Danio rerio brd3a, Bromodomain-containing 3a

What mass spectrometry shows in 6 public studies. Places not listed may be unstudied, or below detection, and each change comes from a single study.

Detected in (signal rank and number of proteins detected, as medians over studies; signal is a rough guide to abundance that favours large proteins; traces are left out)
- PAC2 cells | no. 940 of 6400 (1 study)
- larval trunk | no. 2400 of 5700 (1 study)
- embryo | no. 2300 of 3800 (1 study)
- sperm | no. 2600 of 4700 (1 study)
- liver | no. 3200 of 5200 (1 study)
- atrium | no. 3300 of 5300 (1 study)
- ventricle | no. 3500 of 5000 (1 study)